Title: OsAHL2 – AT-hook motif nuclear-localized protein, Oryza sativa

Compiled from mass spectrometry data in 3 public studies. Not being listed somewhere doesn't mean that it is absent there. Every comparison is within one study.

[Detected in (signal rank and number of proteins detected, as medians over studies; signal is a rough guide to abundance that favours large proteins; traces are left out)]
* leaf  rank 2500 of 6800 (2 studies, 1000 to 4100)
* shoot  rank 2500 of 4300 (1 study)
* shoot (Oryza sativa with Rhizoctonia solani)  rank 2500 of 4300 (1 study)